lonA (Lon protease), Rhizobium favelukesii

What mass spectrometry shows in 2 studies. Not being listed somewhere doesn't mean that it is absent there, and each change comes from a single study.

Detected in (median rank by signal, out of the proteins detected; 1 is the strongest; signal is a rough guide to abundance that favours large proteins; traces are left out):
cultured cells [no. 200 of 3300 (1 study)]

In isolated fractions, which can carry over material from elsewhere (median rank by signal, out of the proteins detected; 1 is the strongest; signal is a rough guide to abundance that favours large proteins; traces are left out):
cultured cells, membranes [no. 47 of 2800 (1 study)]
cultured cells, cytosol [no. 410 of 1800 (1 study)]